eif3c Eukaryotic translation initiation factor 3 subunit C, Danio rerio [Q6PFQ2]

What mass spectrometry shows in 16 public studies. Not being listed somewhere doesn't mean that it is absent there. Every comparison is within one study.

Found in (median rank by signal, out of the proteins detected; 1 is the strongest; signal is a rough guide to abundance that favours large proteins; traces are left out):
• larva	no. 510 of 3700 (2 studies, 290 to 730)
• embryo	no. 540 of 3800 (3 studies, 370 to 960)
• larval trunk	no. 690 of 5700 (1 study)
• gastrointestinal tract	no. 420 of 1700 (1 study)
• sperm	no. 720 of 4700 (1 study)
• retina	no. 420 of 1300 (1 study)
• PAC2 cells	no. 980 of 6400 (1 study)
• liver	no. 890 of 5200 (1 study)
• brain	no. 390 of 800 (1 study)
• atrium	no. 1100 of 5300 (1 study)
• ventricle	no. 1100 of 5000 (1 study)
• endothelial cells	no. 910 of 2000 (1 study)
• eye	no. 1100 of 2700 (1 study)

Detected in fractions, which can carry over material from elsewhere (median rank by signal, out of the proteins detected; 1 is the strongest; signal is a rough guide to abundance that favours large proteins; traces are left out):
• lens, cortex	no. 400 of 1600 (1 study)